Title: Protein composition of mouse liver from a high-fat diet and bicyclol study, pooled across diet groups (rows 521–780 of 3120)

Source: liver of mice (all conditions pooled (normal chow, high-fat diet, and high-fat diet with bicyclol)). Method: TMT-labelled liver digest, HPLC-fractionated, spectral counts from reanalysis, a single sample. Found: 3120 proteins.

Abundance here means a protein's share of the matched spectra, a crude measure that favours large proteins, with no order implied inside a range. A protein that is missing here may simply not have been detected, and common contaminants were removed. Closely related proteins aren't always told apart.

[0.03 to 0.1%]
• A1cf, APOBEC1 complementation factor [Q5YD48]
• Aadat, Kynurenine/alpha-aminoadipate aminotransferase, mitochondrial [Q9WVM8]
• Abcb11, Bile salt export pump [Q9QY30]
• Acad10, Acyl-CoA dehydrogenase family member 10 [Q8K370]
• Acad8, Isobutyryl-CoA dehydrogenase, mitochondrial [Q9D7B6]
• Acad9, Complex I assembly factor ACAD9, mitochondrial [Q8JZN5]
• Acbd5, Acyl-CoA-binding domain-containing protein 5 [Q5XG73]
• Actn1, Alpha-actinin-1 [Q7TPR4]
• Actr3, Actin-related protein 3 [Q99JY9]
• Acy1, Aminoacylase-1 [Q99JW2]
• Agxt, Alanine--glyoxylate aminotransferase [O35423]
• Akr7a2, Aflatoxin B1 aldehyde reductase member 2 [Q8CG76]
• Anxa4, Annexin A4 [P97429]
• Ap2b1, AP-2 complex subunit beta [Q9DBG3]
• Apob, Apolipoprotein B-100 [E9Q414]
• Arhgdia, Rho GDP-dissociation inhibitor 1 [Q99PT1]
• Atad3a, ATPase family AAA domain-containing protein 3A [Q925I1]
• Atp5f1d, ATP synthase F(1) complex subunit delta, mitochondrial [Q9D3D9]
• Atp5me, ATP synthase F(0) complex subunit e, mitochondrial [Q06185]
• Bag3, BAG family molecular chaperone regulator 3 [Q9JLV1]
• Bhmt2, S-methylmethionine--homocysteine S-methyltransferase BHMT2 [Q91WS4]
• Bsg, Basigin [P18572]
• C4b, Complement C4-B [P01029]
• Cap1, Adenylyl cyclase-associated protein 1 [P40124]
• Capzb, F-actin-capping protein subunit beta [P47757]
• Cct3, T-complex protein 1 subunit gamma [P80318]
• Ces1, Liver carboxylesterase 1 [Q8VCC2]
• Ces1c, Carboxylesterase 1C [P23953]
• Ces2c, Acylcarnitine hydrolase [Q91WG0]
• Chchd3, MICOS complex subunit Mic19 [Q9CRB9]
• Cmbl, Carboxymethylenebutenolidase homolog [Q8R1G2]
• Cmpk1, UMP-CMP kinase [Q9DBP5]
• Cndp2, Cytosolic non-specific dipeptidase [Q9D1A2]
• Cobll1, Cordon-bleu protein-like 1 [Q3UMF0]
• Copb1, Coatomer subunit beta [Q9JIF7]
• Copb2, Coatomer subunit beta' [O55029]
• Copg1, Coatomer subunit gamma-1 [Q9QZE5]
• Coro1b, Coronin-1B [Q9WUM3]
• Cp, Ceruloplasmin [Q61147]
• Crot, Peroxisomal carnitine O-octanoyltransferase [Q9DC50]
• Ctsz, Cathepsin Z [Q9WUU7]
• Cyp3a25, Cytochrome P450 3A25 [O09158]
• Ddost, Dolichyl-diphosphooligosaccharide--protein glycosyltransferase 48 kDa subunit [O54734]
• Dhdh, Trans-1,2-dihydrobenzene-1,2-diol dehydrogenase [Q9DBB8]
• Dpp3, Dipeptidyl peptidase 3 [Q99KK7]
• Eea1, Early endosome antigen 1 [Q8BL66]
• Eif2s1, Eukaryotic translation initiation factor 2 subunit 1 [Q6ZWX6]
• Eif3b, Eukaryotic translation initiation factor 3 subunit B [Q8JZQ9]
• Eif3c, Eukaryotic translation initiation factor 3 subunit C [Q8R1B4]
• Eif4b, Eukaryotic translation initiation factor 4B [Q8BGD9]
• Erp44, Endoplasmic reticulum resident protein 44 [Q9D1Q6]
• F2, Prothrombin [P19221]
• Fabp2, Fatty acid-binding protein, intestinal [P55050]
• Fabp5, Fatty acid-binding protein 5 [Q05816]
• Fech, Ferrochelatase, mitochondrial [P22315]
• Flna, Filamin-A [Q8BTM8]
• Ftl1, Ferritin light chain 1 [P29391]
• Gatd3, Glutamine amidotransferase-like class 1 domain-containing protein 3, mitochondrial [Q9D172]
• Gbe1, 1,4-alpha-glucan-branching enzyme [Q9D6Y9]
• Gcat, 2-amino-3-ketobutyrate coenzyme A ligase, mitochondrial [O88986]
• Gclm, Glutamate--cysteine ligase regulatory subunit [O09172]
• Gcn1, Stalled ribosome sensor GCN1 [E9PVA8]
• Gk, Glycerol kinase [Q64516]
• Gldc, Glycine dehydrogenase (decarboxylating), mitochondrial [Q91W43]
• Glrx, Glutaredoxin-1 [Q9QUH0]
• Glrx5, Glutaredoxin-related protein 5, mitochondrial [Q80Y14]
• Grpel1, GrpE protein homolog 1, mitochondrial [Q99LP6]
• Gstm2, Glutathione S-transferase Mu 2 [P15626]
• Gstt1, Glutathione S-transferase theta-1 [Q64471]
• H3-5, Histone H3.3C [P02301]
• Hao1, 2-Hydroxyacid oxidase 1 [Q9WU19]
• Hint1, Adenosine 5'-monophosphoramidase HINT1 [P70349]
• Hnrnpab, Heterogeneous nuclear ribonucleoprotein A/B [Q99020]
• Hnrnpl, Heterogeneous nuclear ribonucleoprotein L [Q8R081]
• Hsd17b8, (3R)-3-hydroxyacyl-CoA dehydrogenase [P50171]
• Hsd3b3, 3 beta-hydroxysteroid dehydrogenase/Delta 5-->4-isomerase type 3 [P26150]
• Hsph1, Heat shock protein 105 kDa [Q61699]
• Kyat1, Kynurenine--oxoglutarate transaminase 1 [Q8BTY1]
• Kyat3, Kynurenine--oxoglutarate transaminase 3 [Q71RI9]
• Letm1, Mitochondrial proton/calcium exchanger protein [Q9Z2I0]
• Lgals9, Galectin-9 [O08573]
• Lima1, LIM domain and actin-binding protein 1 [Q9ERG0]
• Lmnb1, Lamin-B1 [P14733]
• Lrrc59, Leucine-rich repeat-containing protein 59 [Q922Q8]
• Manf, Mesencephalic astrocyte-derived neurotrophic factor [Q9CXI5]
• Mia2, Melanoma inhibitory activity protein 2 [Q91ZV0]
• Mia3, Transport and Golgi organization protein 1 homolog [Q8BI84]
• Msn, Moesin [P26041]
• Msra, Mitochondrial peptide methionine sulfoxide reductase [Q9D6Y7]
• Mtdh, Protein LYRIC [Q80WJ7]
• Myl6, Myosin light polypeptide 6 [Q60605]
• Nadk2, NAD kinase 2, mitochondrial [Q8C5H8]
• Nampt, Nicotinamide phosphoribosyltransferase [Q99KQ4]
• Nars1, Asparagine--tRNA ligase, cytoplasmic [Q8BP47]
• Ndufa4, Cytochrome c oxidase subunit NDUFA4 [Q62425]
• Ndufa7, NADH dehydrogenase [ubiquinone] 1 alpha subcomplex subunit 7 [Q9Z1P6]
• Ndufb10, NADH dehydrogenase [ubiquinone] 1 beta subcomplex subunit 10 [Q9DCS9]
• Ndufs2, NADH dehydrogenase [ubiquinone] iron-sulfur protein 2, mitochondrial [Q91WD5]
• Ndufs3, NADH dehydrogenase [ubiquinone] iron-sulfur protein 3, mitochondrial [Q9DCT2]
• Ndufs4, NADH dehydrogenase [ubiquinone] iron-sulfur protein 4, mitochondrial [Q9CXZ1]
• Nomo1, BOS complex subunit NOMO1 [Q6GQT9]
• Npm1, Nucleophosmin [Q61937]
• Nudt7, Peroxisomal coenzyme A diphosphatase NUDT7 [Q99P30]
• Oat, Ornithine aminotransferase, mitochondrial [P29758]
• Pcyt2, Ethanolamine-phosphate cytidylyltransferase [Q922E4]
• Pdha1, Pyruvate dehydrogenase E1 component subunit alpha, somatic form, mitochondrial [P35486]
• Pdzk1, Na(+)/H(+) exchange regulatory cofactor NHE-RF3 [Q9JIL4]
• Pgd, 6-phosphogluconate dehydrogenase, decarboxylating [Q9DCD0]
• Pkm, Pyruvate kinase PKM [P52480]
• Pnp, Purine nucleoside phosphorylase [P23492]
• Ppp2r1a, Serine/threonine-protein phosphatase 2A 65 kDa regulatory subunit A alpha isoform [Q76MZ3]
• Prdx3, Thioredoxin-dependent peroxide reductase, mitochondrial [P20108]
• Psma5, Proteasome subunit alpha type-5 [Q9Z2U1]
• Psmb1, Proteasome subunit beta type-1 [O09061]
• Psmc3, 26S proteasome regulatory subunit 6A [O88685]
• Psmc5, 26S proteasome regulatory subunit 8 [P62196]
• Psmc6, 26S proteasome regulatory subunit 10B [P62334]
• Psmd11, 26S proteasome non-ATPase regulatory subunit 11 [Q8BG32]
• Psmd3, 26S proteasome non-ATPase regulatory subunit 3 [P14685]
• Qprt, Nicotinate-nucleotide pyrophosphorylase [carboxylating] [Q91X91]
• Rars1, Arginine--tRNA ligase, cytoplasmic [Q9D0I9]
• Rmdn3, Regulator of microtubule dynamics protein 3 [Q3UJU9]
• Rpl13a, Large ribosomal subunit protein uL13 [P19253]
• Rpl17, Large ribosomal subunit protein uL22 [Q9CPR4]
• Rpl18a, Large ribosomal subunit protein eL20 [P62717]
• Rpl19, Large ribosomal subunit protein eL19 [P84099]
• Rpl24, Large ribosomal subunit protein eL24 [Q8BP67]
• Rpl27, Large ribosomal subunit protein eL27 [P61358]
• Rpl28, Large ribosomal subunit protein eL28 [P41105]
• Rpl31, Large ribosomal subunit protein eL31 [P62900]
• Rpl36a, Large ribosomal subunit protein eL42 [P83882]
• Rpl7, Large ribosomal subunit protein uL30 [P14148]
• Rpl9, Large ribosomal subunit protein uL6 [P51410]
• Rps10, Small ribosomal subunit protein eS10 [P63325]
• Rps20, Small ribosomal subunit protein uS10 [P60867]
• Rps21, Small ribosomal subunit protein eS21 [Q9CQR2]
• Rps25, Small ribosomal subunit protein eS25 [P62852]
• Rtcb, RNA-splicing ligase RtcB homolog [Q99LF4]
• Sar1b, Small COPII coat GTPase SAR1B [Q9CQC9]
• Sec22b, Vesicle-trafficking protein SEC22b [O08547]
• Sec23a, Protein transport protein Sec23A [Q01405]
• Serbp1, SERPINE1 mRNA-binding protein 1 [Q9CY58]
• Slc25a15, Mitochondrial ornithine transporter 1 [Q9WVD5]
• Snx2, Sorting nexin-2 [Q9CWK8]
• Srsf1, Serine/arginine-rich splicing factor 1 [Q6PDM2]
• St13, Hsc70-interacting protein [Q99L47]
• Syncrip, Heterogeneous nuclear ribonucleoprotein Q [Q7TMK9]
• Timm13, Mitochondrial import inner membrane translocase subunit Tim13 [P62075]
• Tomm70, Mitochondrial import receptor subunit TOM70 [Q9CZW5]
• Ttc36, Tetratricopeptide repeat protein 36 [Q8VBW8]
• Ttr, Transthyretin [P07309]
• Uggt1, UDP-glucose:glycoprotein glucosyltransferase 1 [Q6P5E4]
• Ugt2a3, UDP-glucuronosyltransferase 2A3 [Q8BWQ1]
• Uqcrfs1, Cytochrome b-c1 complex subunit Rieske, mitochondrial [Q9CR68]
• Urah, 5-hydroxyisourate hydrolase [Q9CRB3]
• Wdr1, WD repeat-containing protein 1 [O88342]

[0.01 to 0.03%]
• Acaca, Acetyl-CoA carboxylase 1 [Q5SWU9]
• Acadsb, Short/branched chain specific acyl-CoA dehydrogenase, mitochondrial [Q9DBL1]
• Acsm3, Acyl-coenzyme A synthetase ACSM3, mitochondrial [Q3UNX5]
• Acss2, Acetyl-coenzyme A synthetase, cytoplasmic [Q9QXG4]
• Actr2, Actin-related protein 2 [P61161]
• Afmid, Kynurenine formamidase [Q8K4H1]
• Ahsa1, Activator of 90 kDa heat shock protein ATPase homolog 1 [Q8BK64]
• Akr1d1, Aldo-keto reductase family 1 member D1 [Q8VCX1]
• Anpep, Aminopeptidase N [P97449]
• Anxa2, Annexin A2 [P07356]
• Anxa7, Annexin A7 [Q07076]
• Ap2a2, AP-2 complex subunit alpha-2 [P17427]
• Arf3, ADP-ribosylation factor 3 [P61205]
• Arpc2, Actin-related protein 2/3 complex subunit 2 [Q9CVB6]
• Atp6v1a, V-type proton ATPase catalytic subunit A [P50516]
• Calu, Calumenin [O35887]
• Cand1, Cullin-associated NEDD8-dissociated protein 1 [Q6ZQ38]
• Caprin1, Caprin-1 [Q60865]
• Cars1, Cysteine--tRNA ligase, cytoplasmic [Q9ER72]
• Cgn, Cingulin [P59242]
• Clpp, ATP-dependent Clp protease proteolytic subunit, mitochondrial [O88696]
• Clpx, ATP-dependent clpX-like chaperone, mitochondrial [Q9JHS4]
• Cnpy2, Protein canopy homolog 2 [Q9QXT0]
• Coq9, Ubiquinone biosynthesis protein COQ9, mitochondrial [Q8K1Z0]
• Cpt1a, Carnitine O-palmitoyltransferase 1, liver isoform [P97742]
• Ctnnd1, Catenin delta-1 [P30999]
• Cyp2a5, Cytochrome P450 2A5 [P20852]
• Cyp8b1, 7-alpha-hydroxycholest-4-en-3-one 12-alpha-hydroxylase [O88962]
• Ddi2, Protein DDI1 homolog 2 [A2ADY9]
• Dlat, Dihydrolipoyllysine-residue acetyltransferase component of pyruvate dehydrogenase complex, mitochondrial [Q8BMF4]
• Dnm1l, Dynamin-1-like protein [Q8K1M6]
• Dnpep, Aspartyl aminopeptidase [Q9Z2W0]
• Dstn, Destrin [Q9R0P5]
• Echdc3, Enoyl-CoA hydratase domain-containing protein 3, mitochondrial [Q9D7J9]
• Eef1b, Elongation factor 1-beta [O70251]
• Ehd3, EH domain-containing protein 3 [Q9QXY6]
• Entpd5, Ectonucleoside triphosphate diphosphohydrolase 5 [Q9WUZ9]
• Erp29, Endoplasmic reticulum resident protein 29 [P57759]
• Farsb, Phenylalanine--tRNA ligase beta subunit [Q9WUA2]
• Fbl, rRNA 2'-O-methyltransferase fibrillarin [P35550]
• Fkbp2, Peptidyl-prolyl cis-trans isomerase FKBP2 [P45878]
• Galm, Galactose mutarotase [Q8K157]
• Gne, Bifunctional UDP-N-acetylglucosamine 2-epimerase/N-acetylmannosamine kinase [Q91WG8]
• Gphn, Gephyrin [Q8BUV3]
• Gpt2, Alanine aminotransferase 2 [Q8BGT5]
• Gsr, Glutathione reductase, mitochondrial [P47791]
• H1-2, Histone H1.2 [P15864]
• H2-K1, H-2 class I histocompatibility antigen, K-W28 alpha chain [P03991]
• Hnrnph1, Heterogeneous nuclear ribonucleoprotein H [O35737]
• Hsd17b12, Very-long-chain 3-oxoacyl-CoA reductase [O70503]
• Hykk, Hydroxylysine kinase [Q5U5V2]
• Ide, Insulin-degrading enzyme [Q9JHR7]
• Irgm1, Immunity-related GTPase family M protein 1 [Q60766]
• Khsrp, Far upstream element-binding protein 2 [Q3U0V1]
• Kynu, Kynureninase [Q9CXF0]
• Lactb, Serine beta-lactamase-like protein LACTB, mitochondrial [Q9EP89]
• Lars1, Leucine--tRNA ligase, cytoplasmic [Q8BMJ2]
• Lta4h, Leukotriene A-4 hydrolase [P24527]
• Map4, Microtubule-associated protein 4 [P27546]
• Mtco2, Cytochrome c oxidase subunit 2 [P00405]
• Myo1b, Unconventional myosin-Ib [P46735]
• Naca, Nascent polypeptide-associated complex subunit alpha, muscle-specific form [P70670]
• Naprt, Nicotinate phosphoribosyltransferase [Q8CC86]
• Ndufa10, NADH dehydrogenase [ubiquinone] 1 alpha subcomplex subunit 10, mitochondrial [Q99LC3]
• Ndufa13, NADH dehydrogenase [ubiquinone] 1 alpha subcomplex subunit 13 [Q9ERS2]
• Ndufa5, NADH dehydrogenase [ubiquinone] 1 alpha subcomplex subunit 5 [Q9CPP6]
• Ndufb7, NADH dehydrogenase [ubiquinone] 1 beta subcomplex subunit 7 [Q9CR61]
• Nme2, Nucleoside diphosphate kinase B [Q01768]
• Nqo2, Ribosyldihydronicotinamide dehydrogenase [quinone] [Q9JI75]
• Nsfl1c, NSFL1 cofactor p47 [Q9CZ44]
• Nudt12, NAD-capped RNA hydrolase NUDT12 [Q9DCN1]
• Opa1, Dynamin-like GTPase OPA1, mitochondrial [P58281]
• Pacsin2, Protein kinase C and casein kinase substrate in neurons protein 2 [Q9WVE8]
• Pon3, Serum paraoxonase/lactonase 3 [Q62087]
• Ppid, Peptidyl-prolyl cis-trans isomerase D [Q9CR16]
• Psmb4, Proteasome subunit beta type-4 [P99026]
• Psmb7, Proteasome subunit beta type-7 [P70195]
• Psmc1, 26S proteasome regulatory subunit 4 [P62192]
• Psme2, Proteasome activator complex subunit 2 [P97372]
• Ptgr3, Prostaglandin reductase-3 [Q8BGC4]
• Ptma, Prothymosin alpha [P26350]
• Rab7a, Ras-related protein Rab-7a [P51150]
• Reep6, Receptor expression-enhancing protein 6 [Q9JM62]
• Rps15a, Small ribosomal subunit protein uS8 [P62245]
• Rps16, Small ribosomal subunit protein uS9 [P14131]
• Sds, L-serine dehydratase/L-threonine deaminase [Q8VBT2]
• Sec13, Protein SEC13 homolog [Q9D1M0]
• Sec63, Translocation protein SEC63 homolog [Q8VHE0]
• Sfxn1, Sideroflexin-1 [Q99JR1]
• Slc25a20, Mitochondrial carnitine/acylcarnitine carrier protein [Q9Z2Z6]
• Slc2a2, Solute carrier family 2, facilitated glucose transporter member 2 [P14246]
• Slco1b2, Solute carrier organic anion transporter family member 1B2 [Q9JJL3]
• Snx5, Sorting nexin-5 [Q9D8U8]
• Sqor, Sulfide:quinone oxidoreductase, mitochondrial [Q9R112]
• Stat1, Signal transducer and activator of transcription 1 [P42225]
• Suox, Sulfite oxidase, mitochondrial [Q8R086]
• Ttc38, Tetratricopeptide repeat protein 38 [A3KMP2]
• Ttc39c, Tetratricopeptide repeat protein 39C [Q8VE09]
• Ttpa, Alpha-tocopherol transfer protein [Q8BWP5]
• Txndc5, Thioredoxin domain-containing protein 5 [Q91W90]
• Vwa5a, von Willebrand factor A domain-containing protein 5A [Q99KC8]
• Xylb, Xylulose kinase [Q3TNA1]
• Ywhah, 14-3-3 protein eta [P68510]
• Ywhaq, 14-3-3 protein theta [P68254]